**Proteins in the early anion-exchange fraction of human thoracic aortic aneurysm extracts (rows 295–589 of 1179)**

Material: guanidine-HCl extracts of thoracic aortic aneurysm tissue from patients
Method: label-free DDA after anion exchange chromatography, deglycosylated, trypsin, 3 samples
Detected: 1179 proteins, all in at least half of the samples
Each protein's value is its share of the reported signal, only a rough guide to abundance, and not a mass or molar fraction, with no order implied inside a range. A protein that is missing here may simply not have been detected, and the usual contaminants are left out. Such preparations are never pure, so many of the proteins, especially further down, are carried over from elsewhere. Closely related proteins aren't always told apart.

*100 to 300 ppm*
ABI3BP [Q7Z7G0] — known location: secreted
ACTG1 [P63261] — known location: cytoplasm and cytoskeleton
ACTR3 [P61158] — known location: cytoplasm and cytoskeleton
AKAP12 [Q02952] — known location: cytoplasm and cell cortex
ALDH1B1 [P30837] — known location: mitochondrion
ARPC2 [O15144] — known location: cytoplasm and cytoskeleton
BCAM [P50895] — known location: cell membrane
CAPZA2 [P47755]
CAPZB [P47756] — known location: cytoplasm and cytoskeleton
CAT [P04040] — known location: peroxisome
CBX1 [P83916] — known location: nucleus
CCT8 [P50990] — known location: cytoplasm and cytoskeleton
CD109 [Q6YHK3] — known location: cell membrane
CHMP4B [Q9H444] — known location: cytoplasm and cytosol
CNPY2 [Q9Y2B0] — known location: endoplasmic reticulum
CTNNA1 [P35221] — known location: cytoplasm and cytoskeleton
CYB5R3 [P00387] — known location: endoplasmic reticulum and mitochondrion
DBNL [Q9UJU6] — known location: cytoplasm and cytoskeleton
EEF2 [P13639] — known location: cytoplasm and nucleus
ENOPH1 [Q9UHY7] — known location: cytoplasm and nucleus
FHL3 [Q13643] — known location: nucleus and cytoplasm
FLNB [O75369] — known location: cytoplasm and cell cortex
FTH1 [P02794] — known location: cytoplasm and lysosome
GNB2 [P62879] — known location: cytoplasm and perinuclear region
IGHV3-74 [A0A0B4J1X5] — known location: secreted and cell membrane
IGKV1-27/IGKV1-8/IGKV1-9/… [A0A075B6S5] — known location: secreted and cell membrane
ITGA1 [P56199] — known location: membrane
ITIH4 [Q14624] — known location: secreted
LCP1 [P13796] — known location: cytoplasm and cytoskeleton
MAP4 [P27816] — known location: cytoplasm and cytoskeleton
MMP2 [P08253] — known location: secreted and extracellular space
NME2/NME2P1 [P22392] — known location: cytoplasm and cell projection
PDLIM1 [O00151] — known location: cytoplasm and cytoskeleton
PDLIM3 [Q53GG5] — known location: cytoplasm and myofibril
PDLIM5 [Q96HC4] — known location: postsynaptic density and presynapse
PGLYRP2 [Q96PD5] — known location: secreted and membrane
PGM1 [P36871] — known location: cytoplasm
PLEC [Q15149] — known location: cytoplasm and cytoskeleton
PRKG1 [Q13976] — known location: cytoplasm
PSMD2 [Q13200]
PURA [Q00577] — known location: nucleus
RPSA/RPSA2 [P08865] — known location: cell membrane and cytoplasm
SEPTIN2 [Q15019] — known location: cytoplasm and cytoskeleton
SERPINF1 [P36955] — known location: secreted and melanosome
SFRP1 [Q8N474] — known location: secreted
SNCA [P37840] — known location: cytoplasm and membrane
SRSF2 [Q01130] — known location: nucleus and nucleoplasm
SYNPO [Q8N3V7] — known location: cytoplasm and cytoskeleton
THBS1 [P07996] — known location: secreted and cell surface
THBS2 [P35442]
TLN2 [Q9Y4G6] — known location: cytoplasm and cell junction
TXN [P10599] — known location: nucleus and cytoplasm
UTRN [P46939] — known location: postsynaptic cell membrane and cytoplasm
VAT1 [Q99536] — known location: cytoplasm and mitochondrion
VPS35 [Q96QK1] — known location: cytoplasm and membrane

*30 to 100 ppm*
ACTN2 [P35609] — known location: cytoplasm and myofibril
ACTR2 [P61160] — known location: cytoplasm and cytoskeleton
ADH1C [P00326] — known location: cytoplasm
AGT [P01019] — known location: secreted
AHSG [P02765] — known location: secreted
AKR1A1 [P14550] — known location: cytoplasm and cytosol
AKR1C2 [P52895] — known location: cytoplasm and cytosol
ALDH1A1 [P00352] — known location: cytoplasm and cytosol
ALDH2 [P05091] — known location: mitochondrion
ALDOC [P09972]
ANG [P03950] — known location: secreted and nucleus
ANK1 [P16157] — known location: cytoplasm and cytoskeleton
ANP32A [P39687] — known location: nucleus and cytoplasm
ANP32E [Q9BTT0] — known location: cytoplasm and nucleus
ANXA11 [P50995] — known location: cytoplasm and melanosome
ANXA3 [P12429]
APOA4 [P06727] — known location: secreted
APOH [P02749] — known location: secreted
AQP1 [P29972] — known location: cell membrane
ARF1/ARF3 [P84077] — known location: Golgi and synapse
ARHGDIA [P52565] — known location: cytoplasm
ARPC1B [O15143] — known location: cytoplasm and cytoskeleton
ARPC4 [P59998] — known location: cytoplasm and cytoskeleton
ASPH [Q12797] — known location: endoplasmic reticulum and sarcoplasmic reticulum membrane
ASPN [Q9BXN1] — known location: secreted and extracellular space
BLVRB [P30043] — known location: cytoplasm
C1R [P00736] — known location: secreted and cell surface
C2 [P06681] — known location: secreted and cell surface
C4B [P0C0L5] — known location: secreted and synapse
C5 [P01031] — known location: secreted and target cell membrane
C6 [P13671] — known location: secreted and target cell membrane
C8A [P07357] — known location: secreted and target cell membrane
C8G [P07360] — known location: secreted and target cell membrane
CAMK2D [Q13557] — known location: cell membrane and sarcolemma
CAND1 [Q86VP6] — known location: cytoplasm and nucleus
CAPRIN1 [Q14444] — known location: cytoplasm and cytoplasmic ribonucleoprotein granule
CAV1 [Q03135] — known location: Golgi and cell membrane
CAVIN2 [O95810] — known location: cytoplasm and cytosol
CCDC6 [Q16204] — known location: cytoplasm and cytoskeleton
CCN5 [O76076] — known location: secreted
CCT2 [P78371] — known location: cytoplasm
CCT5 [P48643] — known location: cytoplasm and cytoskeleton
CD34 [P28906] — known location: membrane
CD81 [P60033] — known location: cell membrane and basolateral cell membrane
CDC42 [P60953] — known location: cell membrane and cytoplasm
CFB [P00751] — known location: secreted and cell surface
CFH [P08603] — known location: secreted
CNN2 [Q99439]
CNPY4 [Q8N129] — known location: secreted
COL15A1 [P39059] — known location: secreted and extracellular space
COL1A1 [P02452] — known location: secreted and extracellular space
COMP [P49747] — known location: secreted and extracellular space
COPG1 [Q9Y678] — known location: cytoplasm and Golgi
CORO1C [Q9ULV4] — known location: cell membrane and cell projection
CPNE3 [O75131] — known location: nucleus and cytoplasm
CPPED1 [Q9BRF8] — known location: cytoplasm
CRIP1 [P50238]
CSPG4 [Q6UVK1] — known location: cell membrane and apical cell membrane
CSTB [P04080] — known location: cytoplasm and nucleus
CTSB [P07858] — known location: lysosome and melanosome
CTSZ [Q9UBR2] — known location: lysosome
DAG1 [Q14118] — known location: secreted and extracellular space
DMD [P11532] — known location: cell membrane and sarcolemma
DYNLL1 [P63167] — known location: cytoplasm and cytoskeleton
EEF1G [P26641]
EHD3 [Q9NZN3] — known location: recycling endosome membrane and cell membrane
EHD4 [Q9H223] — known location: early endosome membrane and recycling endosome membrane
EIF5 [P55010] — known location: cytoplasm
EIF6 [P56537] — known location: cytoplasm and nucleus
EML2 [O95834] — known location: cytoplasm and cytoskeleton
EPB41L2 [O43491] — known location: cytoplasm and cytoskeleton
ESYT1 [Q9BSJ8] — known location: endoplasmic reticulum and cell membrane
ETF1 [P62495] — known location: cytoplasm
F10 [P00742] — known location: secreted
F13A1 [P00488] — known location: cytoplasm and secreted
FAM114A1 [Q8IWE2] — known location: cytoplasm
FGA [P02671] — known location: secreted
FHL2 [Q14192] — known location: cytoplasm and nucleus
FKBP9 [O95302] — known location: endoplasmic reticulum
FNDC1 [Q4ZHG4] — known location: secreted
FRZB [Q92765] — known location: secreted
GANAB [Q14697] — known location: endoplasmic reticulum and Golgi
GAS6 [Q14393] — known location: secreted
GJA1 [P17302] — known location: cell membrane and cell junction
GLG1 [Q92896] — known location: Golgi and cytoplasm
GNAI2 [P04899] — known location: cytoplasm and cytoskeleton
GNB1 [P62873]
GPI [P06744] — known location: cytoplasm and secreted
GSPT1 [P15170]
GSTM3 [P21266] — known location: cytoplasm
H1-4/H1-2/H1-3 [P10412] — known location: nucleus and chromosome
HBG1 [P69891]
HDLBP [Q00341] — known location: cytoplasm and nucleus
HMGB2 [P26583] — known location: nucleus and chromosome
HNRNPA3 [P51991] — known location: nucleus
HNRNPF [P52597] — known location: nucleus and nucleoplasm
HNRNPH1 [P31943] — known location: nucleus and nucleoplasm
HOOK3 [Q86VS8] — known location: cytoplasm and cytoskeleton
HS1BP3 [Q53T59]
HSPA2 [P54652] — known location: cytoplasm and cytoskeleton
HSPA6 [P17066]
HSPB6 [O14558] — known location: cytoplasm and nucleus
HYOU1 [Q9Y4L1] — known location: endoplasmic reticulum
IGHA2 [P01877] — known location: secreted and cell membrane
IGHM [P01871] — known location: secreted and cell membrane
IGHV3-21/IGHV3-11 [A0A0B4J1V1] — known location: secreted and cell membrane
IGKV1-5 [P01602] — known location: secreted and cell membrane
IGKV2-28/IGKV2D-28/IGKV2D-40/… [A0A075B6P5] — known location: secreted and cell membrane
IGKV3-15/IGKV3D-15 [P01624] — known location: secreted and cell membrane
IGKV3D-20 [A0A0C4DH25] — known location: secreted and cell membrane
ILF2 [Q12905] — known location: nucleus and nucleolus
IPO5 [O00410] — known location: cytoplasm and nucleus
ITGB5 [P18084] — known location: cell membrane
KANK2 [Q63ZY3] — known location: cytoplasm and mitochondrion
KCTD12 [Q96CX2] — known location: presynaptic cell membrane and postsynaptic cell membrane
KIF5B [P33176] — known location: cytoplasm and cytoskeleton
KRT19 [P08727]
KRT8 [P05787] — known location: cytoplasm and nucleus
LAMA5 [O15230] — known location: secreted and extracellular space
LAMB2 [P55268] — known location: secreted and extracellular space
LBP [P18428] — known location: secreted and cytoplasmic granule membrane
LIMS2 [Q7Z4I7] — known location: nucleus and cell junction
LOXL1 [Q08397] — known location: secreted and extracellular space
LRRFIP1 [Q32MZ4] — known location: nucleus and cytoplasm
LTA4H [P09960] — known location: cytoplasm
MAGOH/MAGOHB [P61326] — known location: nucleus and cytoplasm
MAMDC2 [Q7Z304] — known location: secreted and extracellular space
MAOB [P27338] — known location: mitochondrion
MATN2 [O00339] — known location: secreted
MATR3 [P43243] — known location: nucleus
MDH1 [P40925] — known location: cytoplasm and cytosol
MEGF6 [O75095] — known location: secreted
MGP [P08493] — known location: secreted
MIF [P14174] — known location: secreted and cytoplasm
MTMR7 [Q9Y216] — known location: cytoplasm and endomembrane system
MVP [Q14764] — known location: cytoplasm and nucleus
MYL12B [O14950]
MYOF [Q9NZM1] — known location: cell membrane and nucleus
NAPA [P54920] — known location: cell membrane
NDRG1 [Q92597] — known location: cytoplasm and cytosol
NIBAN1 [Q9BZQ8] — known location: cytoplasm and membrane
NID2 [Q14112] — known location: secreted and extracellular space
NPNT [Q6UXI9] — known location: secreted and extracellular space
NSFL1C [Q9UNZ2] — known location: nucleus and Golgi
NUCB1 [Q02818] — known location: Golgi and cytoplasm
OLFML3 [Q9NRN5] — known location: secreted
OSTF1 [Q92882] — known location: cytoplasm
PALM2AKAP2 [Q9Y2D5] — known location: apical cell membrane
PARK7 [Q99497] — known location: cell membrane and cytoplasm
PCBP1 [Q15365] — known location: nucleus and cytoplasm
PCOLCE [Q15113] — known location: secreted
PDLIM2 [Q96JY6] — known location: cytoplasm and nucleus
PEBP1 [P30086] — known location: cytoplasm
PFKL [P17858] — known location: cytoplasm
PFKP [Q01813] — known location: cytoplasm
PGRMC1 [O00264] — known location: microsome membrane and smooth endoplasmic reticulum membrane
PLG [P00747] — known location: secreted
PLTP [P55058] — known location: secreted and nucleus
PLXDC2 [Q6UX71] — known location: membrane
PON1 [P27169] — known location: secreted and extracellular space
PPIB [P23284] — known location: virion and endoplasmic reticulum
PPP1CB/PPP1CA/PPP1CC [P62140] — known location: cytoplasm and nucleus
PPP1R7 [Q15435] — known location: nucleus
PSMD1 [Q99460]
PSMD4 [P55036]
QSOX1 [O00391] — known location: Golgi and secreted
RAB6A/RAB6B [P20340] — known location: Golgi and cytoplasmic vesicle
RAC1 [P63000] — known location: cell membrane and melanosome
RAN [P62826] — known location: nucleus and cytoplasm
RCN3 [Q96D15] — known location: endoplasmic reticulum
RHOC [P08134] — known location: cell membrane and cleavage furrow
RNASE4 [P34096] — known location: secreted
RPLP0/RPLP0P6 [P05388] — known location: nucleus and cytoplasm
RPS3 [P23396] — known location: cytoplasm and nucleus
RRAS [P10301] — known location: cell membrane
RSU1 [Q15404]
RTN4 [Q9NQC3] — known location: endoplasmic reticulum and cell membrane
RUVBL1 [Q9Y265] — known location: nucleus and nucleoplasm
SCN1A/SCN2A [P35498] — known location: cell membrane
SCRN1 [Q12765] — known location: cytoplasm
SELENBP1 [Q13228] — known location: nucleus and cytoplasm
SEPTIN7 [Q16181] — known location: cytoplasm and chromosome
SERPINA4 [P29622] — known location: secreted
SERPINB1 [P30740] — known location: secreted and cytoplasm
SERPINB6 [P35237] — known location: cytoplasm
SERPIND1 [P05546]
SERPINE1 [P05121] — known location: secreted
SERPINF2 [P08697] — known location: secreted
SERPINH1 [P50454] — known location: endoplasmic reticulum
SH3GL1 [Q99961] — known location: cytoplasm and early endosome membrane
SKP1 [P63208]
SLC4A1 [P02730] — known location: cell membrane and basolateral cell membrane
SMS [P52788]
SMTN [P53814] — known location: cytoplasm and cytoskeleton
SNX1 [Q13596] — known location: endosome membrane and Golgi
SNX2 [O60749] — known location: early endosome membrane and cell projection
SOD1 [P00441] — known location: cytoplasm and nucleus
SOD2 [P04179] — known location: mitochondrion
SORBS2 [O94875] — known location: cytoplasm and perinuclear region
SORT1 [Q99523] — known location: Golgi and endosome membrane
SPON1 [Q9HCB6] — known location: secreted and extracellular space
SRSF1 [Q07955] — known location: cytoplasm and nucleus
SRSF7 [Q16629] — known location: nucleus and cytoplasm
SSR1 [P43307] — known location: endoplasmic reticulum
TALDO1 [P37837] — known location: nucleus and cytoplasm
TCP1 [P17987] — known location: cytoplasm and cytosol
TES [Q9UGI8] — known location: cytoplasm and cell junction
TFG [Q92734] — known location: endoplasmic reticulum
TJP1 [Q07157] — known location: cell membrane and cell junction
TMOD1 [P28289] — known location: cytoplasm and cytoskeleton
TNKS1BP1 [Q9C0C2] — known location: nucleus and cytoplasm
TPT1 [P13693] — known location: cytoplasm
TUBA4A [P68366] — known location: cytoplasm and cytoskeleton
TUBB2A [Q13885] — known location: cytoplasm and cytoskeleton
TUBB6 [Q9BUF5] — known location: cytoplasm and cytoskeleton
TXNRD1 [Q16881] — known location: cytoplasm and nucleus
UBE2H [P62256]
UCHL1 [P09936] — known location: cytoplasm and endoplasmic reticulum
UCHL3 [P15374] — known location: cytoplasm
VWF [P04275] — known location: secreted and extracellular space
XRCC5 [P13010] — known location: nucleus and nucleolus
YAP1 [P46937] — known location: cytoplasm and nucleus

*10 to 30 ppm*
AK1 [P00568] — known location: cytoplasm
CACNA2D1 [P54289] — known location: membrane and cell membrane
CCT6A [P40227] — known location: cytoplasm
CHMP4A [Q9BY43] — known location: cytoplasmic vesicle membrane and late endosome membrane
COL4A1 [P02462] — known location: secreted and extracellular space
COL4A2 [P08572] — known location: secreted and extracellular space
DFFA [O00273] — known location: cytoplasm
EIF2S1 [P05198] — known location: cytoplasm and stress granule
EPB41 [P11171] — known location: cytoplasm and cytoskeleton
GSTO1 [P78417] — known location: cytoplasm and cytosol
HLA-A/HLA-H [P04439] — known location: cell membrane and endoplasmic reticulum
HLA-DRA [P01903] — known location: cell membrane and endoplasmic reticulum
HTATSF1 [O43719] — known location: nucleus and chromosome
LAMC1 [P11047] — known location: secreted and extracellular space
PDCL3 [Q9H2J4] — known location: cytoplasm and perinuclear region
RAD23A [P54725] — known location: nucleus
RANBP2/PPIE [P49792] — known location: nucleus and nuclear pore complex
SPP2 [Q13103] — known location: secreted